FXN (Frataxin, mitochondrial) in Macaca fascicularis

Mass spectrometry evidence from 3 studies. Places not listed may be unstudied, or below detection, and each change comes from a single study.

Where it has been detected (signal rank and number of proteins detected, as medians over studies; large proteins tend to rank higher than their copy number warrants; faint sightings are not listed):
liver | #1800 of 4300 (1 study)
spinal cord | #2500 of 5200 (1 study)

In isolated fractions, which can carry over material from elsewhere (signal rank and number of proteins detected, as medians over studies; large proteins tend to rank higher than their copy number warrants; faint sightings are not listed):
cerebral cortex, synaptosomes | #1900 of 7900 (1 study)